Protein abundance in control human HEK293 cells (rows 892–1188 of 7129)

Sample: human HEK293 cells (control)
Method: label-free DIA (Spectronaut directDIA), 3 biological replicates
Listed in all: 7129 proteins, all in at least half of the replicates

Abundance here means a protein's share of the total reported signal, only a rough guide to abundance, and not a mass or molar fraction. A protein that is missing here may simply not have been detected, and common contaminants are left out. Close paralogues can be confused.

rank	gene_name	description	share (%)	seen_in
892	ERLIN1	Erlin-1	0.017	3/3
893	FARSA	Phenylalanine--tRNA ligase alpha subunit	0.017	3/3
894	ADSS2	Adenylosuccinate synthetase isozyme 2	0.017	3/3
895	GOT1	Aspartate aminotransferase, cytoplasmic	0.017	3/3
896	TSPAN3	Tetraspanin-3	0.017	3/3
897	RBM10	RNA-binding protein 10	0.017	3/3
898	EIF3F	Eukaryotic translation initiation factor 3 subunit F	0.017	3/3
899	SF3B6	Splicing factor 3B subunit 6	0.017	3/3
900	ATP5PF	ATP synthase peripheral stalk subunit F6, mitochondrial	0.017	3/3
901	HAGH	Hydroxyacylglutathione hydrolase, mitochondrial	0.017	3/3
902	MSN	Moesin	0.017	3/3
903	GLS	Glutaminase kidney isoform, mitochondrial	0.017	3/3
904	NAMPT	Nicotinamide phosphoribosyltransferase	0.017	3/3
905	PSMA4	Proteasome subunit alpha type-4	0.017	3/3
906	MAP1LC3B2/MAP1LC3B	Microtubule-associated protein 1 light chain 3 beta 2	0.017	3/3
907	TMED5	Transmembrane emp24 domain-containing protein 5	0.017	3/3
908	CXADR	Coxsackievirus and adenovirus receptor	0.017	3/3
909	BRI3BP	BRI3-binding protein	0.017	3/3
910	ANP32B	Acidic leucine-rich nuclear phosphoprotein 32 family member B	0.017	3/3
911	CPNE1	Copine-1	0.017	3/3
912	SF3B4	Splicing factor 3B subunit 4	0.017	3/3
913	SCD	Stearoyl-CoA desaturase	0.017	3/3
914	THOC6	THO complex subunit 6	0.017	3/3
915	EMC2	ER membrane protein complex subunit 2	0.017	3/3
916	ATP5IF1	ATPase inhibitor, mitochondrial	0.017	3/3
917	NDUFA4	Cytochrome c oxidase subunit NDUFA4	0.017	3/3
918	HNRNPUL1	Heterogeneous nuclear ribonucleoprotein U-like protein 1	0.017	3/3
919	POLR2C	DNA-directed RNA polymerase II subunit RPB3	0.017	3/3
920	NDUFS7	NADH dehydrogenase [ubiquinone] iron-sulfur protein 7, mitochondrial	0.017	3/3
921	MRPL49	Large ribosomal subunit protein mL49	0.017	3/3
922	DNASE2	Deoxyribonuclease-2-alpha	0.017	3/3
923	SLC25A24	Mitochondrial adenyl nucleotide antiporter SLC25A24	0.017	3/3
924	RPS21	Small ribosomal subunit protein eS21	0.017	3/3
925	TBL3	Transducin beta-like protein 3	0.016	3/3
926	CBX5	Chromobox protein homolog 5	0.016	3/3
927	KIF5B	Kinesin-1 heavy chain	0.016	3/3
928	NDUFS2	NADH dehydrogenase [ubiquinone] iron-sulfur protein 2, mitochondrial	0.016	3/3
929	TECR	Very-long-chain enoyl-CoA reductase	0.016	3/3
930	ZSWIM8	Zinc finger SWIM domain-containing protein 8	0.016	3/3
931	EIF2S2	Eukaryotic translation initiation factor 2 subunit 2	0.016	3/3
932	PDCD6IP	Programmed cell death 6-interacting protein	0.016	3/3
933	RPS27L	Ribosomal protein eS27-like	0.016	3/3
934	GTF2I	General transcription factor II-I	0.016	3/3
935	PSMB7	Proteasome subunit beta type-7	0.016	3/3
936	G3BP1	Ras GTPase-activating protein-binding protein 1	0.016	3/3
937	ECI1	Enoyl-CoA delta isomerase 1, mitochondrial	0.016	3/3
938	EPHX1	Epoxide hydrolase 1	0.016	3/3
939	SSR4	Translocon-associated protein subunit delta	0.016	3/3
940	RAB9A	Ras-related protein Rab-9A	0.016	3/3
941	MRPL50	Large ribosomal subunit protein mL50	0.016	3/3
942	MRPS22	Small ribosomal subunit protein mS22	0.016	3/3
943	MCM6	DNA replication licensing factor MCM6	0.016	3/3
944	PRMT5	Protein arginine N-methyltransferase 5	0.016	3/3
945	NDUFA8	NADH dehydrogenase [ubiquinone] 1 alpha subcomplex subunit 8	0.016	3/3
946	LSM6	U6 snRNA-associated Sm-like protein LSm6	0.016	3/3
947	IMP3	U3 small nucleolar ribonucleoprotein protein IMP3	0.016	3/3
948	PSMD1	26S proteasome non-ATPase regulatory subunit 1	0.016	3/3
949	FKBP8	Peptidyl-prolyl cis-trans isomerase FKBP8	0.016	3/3
950	MESD	LRP chaperone MESD	0.016	3/3
951	SCRIB	Protein scribble homolog	0.016	3/3
952	DNM2	Dynamin-2	0.016	3/3
953	POLR1C	DNA-directed RNA polymerases I and III subunit RPAC1	0.016	3/3
954	MTDH	Protein LYRIC	0.016	3/3
955	GTF3C1	General transcription factor 3C polypeptide 1	0.016	3/3
956	NHP2	H/ACA ribonucleoprotein complex subunit 2	0.016	3/3
957	SUPT6H	Transcription elongation factor SPT6	0.016	3/3
958	CPSF1	Cleavage and polyadenylation specificity factor subunit 1	0.016	3/3
959	IPO5	Importin-5	0.016	3/3
960	LIN7C	Protein lin-7 homolog C	0.016	3/3
961	DDX50	ATP-dependent RNA helicase DDX50	0.016	3/3
962	GNG12	Guanine nucleotide-binding protein G(I)/G(S)/G(O) subunit gamma-12	0.016	2/3
963	ZNF207	BUB3-interacting and GLEBS motif-containing protein ZNF207	0.016	3/3
964	CENPV	Centromere protein V	0.016	3/3
965	VAPB	Vesicle-associated membrane protein-associated protein B/C	0.016	3/3
966	NDUFS1	NADH-ubiquinone oxidoreductase 75 kDa subunit, mitochondrial	0.016	3/3
967	LTA4H	Leukotriene A-4 hydrolase	0.016	3/3
968	CLPTM1	Putative lipid scramblase CLPTM1	0.016	3/3
969	AATF	Protein AATF	0.016	3/3
970	EDC4	Enhancer of mRNA-decapping protein 4	0.016	3/3
971	CNPY2	Protein canopy homolog 2	0.016	3/3
972	DDRGK1	DDRGK domain-containing protein 1	0.016	3/3
973	PCBD1	Pterin-4-alpha-carbinolamine dehydratase	0.016	3/3
974	DNAJA1	DnaJ homolog subfamily A member 1	0.016	3/3
975	MSH2	DNA mismatch repair protein Msh2	0.016	3/3
976	SLC12A2	Solute carrier family 12 member 2	0.016	3/3
977	DDX56	Probable ATP-dependent RNA helicase DDX56	0.016	3/3
978	BRIX1	Ribosome biogenesis protein BRX1 homolog	0.016	3/3
979	CHERP	Calcium homeostasis endoplasmic reticulum protein	0.016	3/3
980	CSTF2T	Cleavage stimulation factor subunit 2 tau variant	0.016	3/3
981	RIF1	Telomere-associated protein RIF1	0.016	3/3
982	JUP	Junction plakoglobin	0.016	3/3
983	CNDP2	Cytosolic non-specific dipeptidase	0.016	3/3
984	NOC2L	Nucleolar complex protein 2 homolog	0.016	3/3
985	NOL11	Nucleolar protein 11	0.016	3/3
986	PDK3	[Pyruvate dehydrogenase (acetyl-transferring)] kinase isozyme 3, mitochondrial	0.016	3/3
987	ACTR1A	Alpha-centractin	0.016	3/3
988	RBM28	RNA-binding protein 28	0.016	3/3
989	NDUFA9	NADH dehydrogenase [ubiquinone] 1 alpha subcomplex subunit 9, mitochondrial	0.016	3/3
990	RBM17	Splicing factor 45	0.016	3/3
991	GNA11	Guanine nucleotide-binding protein subunit alpha-11	0.015	3/3
992	ADRM1	Proteasomal ubiquitin receptor ADRM1	0.015	3/3
993	CPNE8	Copine-8	0.015	3/3
994	CLNS1A	Methylosome subunit pICln	0.015	3/3
995	MRPL43	Large ribosomal subunit protein mL43	0.015	3/3
996	CD2BP2	CD2 antigen cytoplasmic tail-binding protein 2	0.015	3/3
997	SAE1	SUMO-activating enzyme subunit 1	0.015	3/3
998	RBM42	RNA-binding protein 42	0.015	3/3
999	UFM1	Ubiquitin-fold modifier 1	0.015	3/3
1000	UTP14A	U3 small nucleolar RNA-associated protein 14 homolog A	0.015	3/3
1001	CTTN	Src substrate cortactin	0.015	3/3
1002	EIF3L	Eukaryotic translation initiation factor 3 subunit L	0.015	3/3
1003	TNPO1	Transportin-1	0.015	3/3
1004	PDAP1	28 kDa heat- and acid-stable phosphoprotein	0.015	3/3
1005	NUTF2	Nuclear transport factor 2	0.015	3/3
1006	NSFL1C	NSFL1 cofactor p47	0.015	3/3
1007	WDR1	WD repeat-containing protein 1	0.015	3/3
1008	UPF1	Regulator of nonsense transcripts 1	0.015	3/3
1009	MRPS31	Small ribosomal subunit protein mS31	0.015	3/3
1010	RPAP3	RNA polymerase II-associated protein 3	0.015	3/3
1011	ABCF1	ATP-binding cassette sub-family F member 1	0.015	3/3
1012	FIP1L1	Pre-mRNA 3'-end-processing factor FIP1	0.015	3/3
1013	RP2	Protein XRP2	0.015	3/3
1014	DDX6	Probable ATP-dependent RNA helicase DDX6	0.015	3/3
1015	DYNLRB1	Dynein light chain roadblock-type 1	0.015	3/3
1016	TRMT10C	tRNA methyltransferase 10 homolog C	0.015	3/3
1017	CAPZB	F-actin-capping protein subunit beta	0.015	3/3
1018	MCM7	DNA replication licensing factor MCM7	0.015	3/3
1019	SYPL1	Synaptophysin-like protein 1	0.015	3/3
1020	ARL6IP5	PRA1 family protein 3	0.015	3/3
1021	MYEF2	Myelin expression factor 2	0.015	3/3
1022	DNM1L	Dynamin-1-like protein	0.015	3/3
1023	CSTF3	Cleavage stimulation factor subunit 3	0.015	3/3
1024	WBP11	WW domain-binding protein 11	0.015	3/3
1025	UTP3	Something about silencing protein 10	0.015	3/3
1026	PLOD1	Procollagen-lysine,2-oxoglutarate 5-dioxygenase 1	0.015	3/3
1027	COIL	Coilin	0.015	3/3
1028	MAT2B	Methionine adenosyltransferase 2 subunit beta	0.015	3/3
1029	HLA-C	HLA class I histocompatibility antigen, C alpha chain	0.015	3/3
1030	PMPCA	Mitochondrial-processing peptidase subunit alpha	0.015	3/3
1031	NUP153	Nuclear pore complex protein Nup153	0.015	3/3
1032	CCDC124	Coiled-coil domain-containing protein 124	0.015	3/3
1033	ATP2B1	Plasma membrane calcium-transporting ATPase 1	0.015	3/3
1034	CTBP1	C-terminal-binding protein 1	0.015	3/3
1035	COA4	Cytochrome c oxidase assembly factor 4 homolog, mitochondrial	0.015	3/3
1036	ACADSB	Short/branched chain specific acyl-CoA dehydrogenase, mitochondrial	0.015	3/3
1037	NKRF	NF-kappa-B-repressing factor	0.015	3/3
1038	MRPL45	Large ribosomal subunit protein mL45	0.015	3/3
1039	LAMTOR1	Ragulator complex protein LAMTOR1	0.015	3/3
1040	ALDH1A2	Retinal dehydrogenase 2	0.015	3/3
1041	POLR2E	DNA-directed RNA polymerases I, II, and III subunit RPABC1	0.015	3/3
1042	VPS26A	Vacuolar protein sorting-associated protein 26A	0.015	3/3
1043	UBE2L3	Ubiquitin-conjugating enzyme E2 L3	0.015	3/3
1044	AHNAK	Neuroblast differentiation-associated protein AHNAK	0.015	3/3
1045	POLRMT	DNA-directed RNA polymerase, mitochondrial	0.015	3/3
1046	NUMA1	Nuclear mitotic apparatus protein 1	0.015	3/3
1047	UBE2K	Ubiquitin-conjugating enzyme E2 K	0.015	3/3
1048	COPB2	Coatomer subunit beta'	0.015	3/3
1049	SRP14	Signal recognition particle 14 kDa protein	0.015	3/3
1050	PTCD3	Small ribosomal subunit protein mS39	0.015	3/3
1051	PDCD4	Programmed cell death protein 4	0.015	3/3
1052	NIPSNAP2	Protein NipSnap homolog 2	0.015	3/3
1053	BAZ1B	Tyrosine-protein kinase BAZ1B	0.015	3/3
1054	EXOSC3	Exosome complex component RRP40	0.015	3/3
1055	NUDT5	ADP-sugar pyrophosphatase	0.015	3/3
1056	NUP98	Nuclear pore complex protein Nup98-Nup96	0.015	3/3
1057	ATP5MK	ATP synthase F(0) complex subunit k, mitochondrial	0.015	3/3
1058	PSMC5	26S proteasome regulatory subunit 8	0.015	3/3
1059	ACTR3	Actin-related protein 3	0.015	3/3
1060	DYNLL1	Dynein light chain 1, cytoplasmic	0.015	3/3
1061	NAT10	RNA cytidine acetyltransferase	0.015	3/3
1062	USP5	Ubiquitin carboxyl-terminal hydrolase 5	0.015	3/3
1063	MYH11	Myosin-11	0.015	3/3
1064	ERLIN2	Erlin-2	0.015	3/3
1065	RTRAF	RNA transcription, translation and transport factor protein	0.015	3/3
1066	ATP6V1G1	V-type proton ATPase subunit G 1	0.014	3/3
1067	SACM1L	Phosphatidylinositol-3-phosphatase SAC1	0.014	3/3
1068	DHX30	ATP-dependent RNA helicase DHX30	0.014	3/3
1069	CHCHD2	Coiled-coil-helix-coiled-coil-helix domain-containing protein 2	0.014	2/3
1070	FH	Fumarate hydratase, mitochondrial	0.014	3/3
1071	NTPCR	Cancer-related nucleoside-triphosphatase	0.014	3/3
1072	DYNC1LI1	Cytoplasmic dynein 1 light intermediate chain 1	0.014	3/3
1073	CDC42	Cell division control protein 42 homolog	0.014	3/3
1074	CADM1	Cell adhesion molecule 1	0.014	3/3
1075	TARS1	Threonine--tRNA ligase 1, cytoplasmic	0.014	3/3
1076	PRPF40A	Pre-mRNA-processing factor 40 homolog A	0.014	3/3
1077	ALDH5A1	Succinate-semialdehyde dehydrogenase, mitochondrial	0.014	3/3
1078	SCAMP3	Secretory carrier-associated membrane protein 3	0.014	3/3
1079	COLGALT1	Procollagen galactosyltransferase 1	0.014	3/3
1080	SRSF11	Serine/arginine-rich splicing factor 11	0.014	3/3
1081	HSPA1L	Heat shock 70 kDa protein 1-like	0.014	3/3
1082	RPRD1A	Regulation of nuclear pre-mRNA domain-containing protein 1A	0.014	3/3
1083	PDCD6	Programmed cell death protein 6	0.014	3/3
1084	DCAKD	Dephospho-CoA kinase domain-containing protein	0.014	3/3
1085	SLC25A10	Mitochondrial dicarboxylate carrier	0.014	3/3
1086	KIF1A	Kinesin-like protein KIF1A	0.014	3/3
1087	VPS4B	Vacuolar protein sorting-associated protein 4B	0.014	3/3
1088	EDF1	Endothelial differentiation-related factor 1	0.014	3/3
1089	ALCAM	CD166 antigen	0.014	3/3
1090	EIF5	Eukaryotic translation initiation factor 5	0.014	3/3
1091	NUP43	Nucleoporin Nup43	0.014	3/3
1092	DUT	Deoxyuridine 5'-triphosphate nucleotidohydrolase, mitochondrial	0.014	3/3
1093	IDH1	Isocitrate dehydrogenase [NADP] cytoplasmic	0.014	3/3
1094	EXOSC9	Exosome complex component RRP45	0.014	3/3
1095	CSNK2B	Casein kinase II subunit beta	0.014	3/3
1096	NDUFA10	NADH dehydrogenase [ubiquinone] 1 alpha subcomplex subunit 10, mitochondrial	0.014	3/3
1097	STT3B	Dolichyl-diphosphooligosaccharide--protein glycosyltransferase subunit STT3B	0.014	3/3
1098	SNAP23	Synaptosomal-associated protein 23	0.014	3/3
1099	PSMD13	26S proteasome non-ATPase regulatory subunit 13	0.014	3/3
1100	NUP88	Nuclear pore complex protein Nup88	0.014	3/3
1101	IMP4	U3 small nucleolar ribonucleoprotein protein IMP4	0.014	3/3
1102	CDH2	Cadherin-2	0.014	3/3
1103	USP39	Ubiquitin carboxyl-terminal hydrolase 39	0.014	3/3
1104	SPCS1	Signal peptidase complex subunit 1	0.014	3/3
1105	NDUFAF4	NADH dehydrogenase [ubiquinone] 1 alpha subcomplex assembly factor 4	0.014	3/3
1106	TP53	Cellular tumor antigen p53	0.014	3/3
1107	GFM2	Ribosome-releasing factor 2, mitochondrial	0.014	3/3
1108	RRM2	Ribonucleoside-diphosphate reductase subunit M2	0.014	3/3
1109	ALDH9A1	4-trimethylaminobutyraldehyde dehydrogenase	0.014	3/3
1110	CAPRIN1	Caprin-1	0.014	3/3
1111	CMC2	COX assembly mitochondrial protein 2 homolog	0.014	3/3
1112	AARS2	Alanine--tRNA ligase, mitochondrial	0.014	3/3
1113	NDUFB3	NADH dehydrogenase [ubiquinone] 1 beta subcomplex subunit 3	0.014	3/3
1114	AP1B1	AP-1 complex subunit beta-1	0.014	3/3
1115	HSD17B12	Very-long-chain 3-oxoacyl-CoA reductase	0.014	3/3
1116	CEBPZ	CCAAT/enhancer-binding protein zeta	0.014	3/3
1117	NUP155	Nuclear pore complex protein Nup155	0.014	3/3
1118	MNAT1	CDK-activating kinase assembly factor MAT1	0.014	3/3
1119	CHMP4B	Charged multivesicular body protein 4b	0.014	3/3
1120	PPAT	Amidophosphoribosyltransferase	0.014	3/3
1121	DDX54	ATP-dependent RNA helicase DDX54	0.014	3/3
1122	DCXR	L-xylulose reductase	0.014	3/3
1123	RRP15	RRP15-like protein	0.014	3/3
1124	RANBP2	E3 SUMO-protein ligase RanBP2	0.014	3/3
1125	DSTN	Destrin	0.014	3/3
1126	SNX3	Sorting nexin-3	0.014	3/3
1127	TPD52L2	Tumor protein D54	0.014	3/3
1128	NDRG1	Protein NDRG1	0.014	3/3
1129	EIF2S3	Eukaryotic translation initiation factor 2 subunit 3	0.014	3/3
1130	PSMC6	26S proteasome regulatory subunit 10B	0.014	3/3
1131	PSMA2	Proteasome subunit alpha type-2	0.014	3/3
1132	XRCC1	DNA repair protein XRCC1	0.014	3/3
1133	ECI2	Enoyl-CoA delta isomerase 2	0.014	3/3
1134	TYMS	Thymidylate synthase	0.014	3/3
1135	CLPP	ATP-dependent Clp protease proteolytic subunit, mitochondrial	0.014	3/3
1136	EIF3H	Eukaryotic translation initiation factor 3 subunit H	0.014	3/3
1137	DYNC1I2	Cytoplasmic dynein 1 intermediate chain 2	0.014	3/3
1138	HDHD5	Haloacid dehalogenase-like hydrolase domain-containing 5	0.014	3/3
1139	QKI	KH domain-containing RNA-binding protein QKI	0.014	3/3
1140	POLR2A	DNA-directed RNA polymerase II subunit RPB1	0.014	3/3
1141	NHERF1	Na(+)/H(+) exchange regulatory cofactor NHE-RF1	0.014	3/3
1142	LUC7L2	Putative RNA-binding protein Luc7-like 2	0.014	3/3
1143	NUP205	Nuclear pore complex protein Nup205	0.014	3/3
1144	ACADVL	Very long-chain specific acyl-CoA dehydrogenase, mitochondrial	0.014	3/3
1145	RBM4	RNA-binding protein 4	0.014	3/3
1146	RPS24	Small ribosomal subunit protein eS24	0.014	3/3
1147	PFKP	ATP-dependent 6-phosphofructokinase, platelet type	0.013	3/3
1148	AP2A1	AP-2 complex subunit alpha-1	0.013	3/3
1149	SARS2	Serine--tRNA ligase, mitochondrial	0.013	3/3
1150	ACOT1	Acyl-coenzyme A thioesterase 1	0.013	3/3
1151	GFM1	Elongation factor G, mitochondrial	0.013	3/3
1152	VPS35	Vacuolar protein sorting-associated protein 35	0.013	3/3
1153	PFAS	Phosphoribosylformylglycinamidine synthase	0.013	3/3
1154	RAD23A	UV excision repair protein RAD23 homolog A	0.013	3/3
1155	IPO7	Importin-7	0.013	3/3
1156	AK3	GTP:AMP phosphotransferase AK3, mitochondrial	0.013	3/3
1157	ACTL6A	Actin-like protein 6A	0.013	3/3
1158	PTRHD1	Putative peptidyl-tRNA hydrolase PTRHD1	0.013	3/3
1159	GMPPB	Mannose-1-phosphate guanylyltransferase catalytic subunit beta	0.013	3/3
1160	VAMP3	Vesicle-associated membrane protein 3	0.013	3/3
1161	CTPS1	CTP synthase 1	0.013	3/3
1162	POLR1G	DNA-directed RNA polymerase I subunit RPA34	0.013	3/3
1163	MTX1	Metaxin-1	0.013	3/3
1164	BAG6	Large proline-rich protein BAG6	0.013	3/3
1165	ARF4	ADP-ribosylation factor 4	0.013	3/3
1166	MPDU1	Mannose-P-dolichol utilization defect 1 protein	0.013	3/3
1167	NDUFS4	NADH dehydrogenase [ubiquinone] iron-sulfur protein 4, mitochondrial	0.013	3/3
1168	ERP44	Endoplasmic reticulum resident protein 44	0.013	3/3
1169	RFC2	Replication factor C subunit 2	0.013	3/3
1170	CLPB	Mitochondrial disaggregase	0.013	3/3
1171	NSUN2	RNA cytosine C(5)-methyltransferase NSUN2	0.013	3/3
1172	ZMPSTE24	CAAX prenyl protease 1 homolog	0.013	3/3
1173	MRPL9	Large ribosomal subunit protein bL9m	0.013	3/3
1174	MAVS	Mitochondrial antiviral-signaling protein	0.013	3/3
1175	RPRD1B	Regulation of nuclear pre-mRNA domain-containing protein 1B	0.013	3/3
1176	PCYOX1	Prenylcysteine oxidase 1	0.013	3/3
1177	NGDN	Neuroguidin	0.013	3/3
1178	MYG1	MYG1 exonuclease	0.013	3/3
1179	SLC29A1	Equilibrative nucleoside transporter 1	0.013	3/3
1180	TPD52	Tumor protein D52	0.013	3/3
1181	SAR1B	Small COPII coat GTPase SAR1B	0.013	3/3
1182	FAHD1	Oxaloacetate tautomerase FAHD1, mitochondrial	0.013	3/3
1183	ASNS	Asparagine synthetase [glutamine-hydrolyzing]	0.013	3/3
1184	RBM34	RNA-binding protein 34	0.013	3/3
1185	YARS2	Tyrosine--tRNA ligase, mitochondrial	0.013	3/3
1186	CPD	Carboxypeptidase D	0.013	3/3
1187	ATP5MF	ATP synthase F(0) complex subunit f, mitochondrial	0.013	3/3
1188	PRKAR2A	cAMP-dependent protein kinase type II-alpha regulatory subunit	0.013	3/3